## Gallus gallus A0A3Q2UMA0 – HEAT repeat-containing protein 1

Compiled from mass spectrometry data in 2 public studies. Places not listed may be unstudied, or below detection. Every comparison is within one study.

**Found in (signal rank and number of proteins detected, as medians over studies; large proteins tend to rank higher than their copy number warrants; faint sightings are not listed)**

* midbrain  no. 890 of 5800 (1 study)
* chondrogenic micromass culture  no. 2200 of 5900 (1 study)

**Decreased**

* day 15 vs day 1 of chondrogenic culture [chondrogenic micromass cultures from chicken embryonic limb bud chondroprogenitor cells]: quantified only in Day 1 (n=3)
* day 6 vs day 1 of chondrogenic culture [chondrogenic micromass cultures from chicken embryonic limb bud chondroprogenitor cells]: quantified only in Day 1 (n=3)